At5g01260, Carbohydrate-binding-like fold, Arabidopsis thaliana

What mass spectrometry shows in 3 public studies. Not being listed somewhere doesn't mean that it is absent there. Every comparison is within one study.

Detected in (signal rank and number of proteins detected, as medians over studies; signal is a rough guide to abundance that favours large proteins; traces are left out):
- whole plant; rank 4800 of 10000 (1 study)

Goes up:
- snap33-1 mutant vs wild type [12-day-old Arabidopsis thaliana seedlings]: 1.8× (n=3)

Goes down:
- ciaf1-1 mutant vs wild type Col-0 [leaves of mature rosette of Arabidopsis thaliana]: 1.3× (n=2)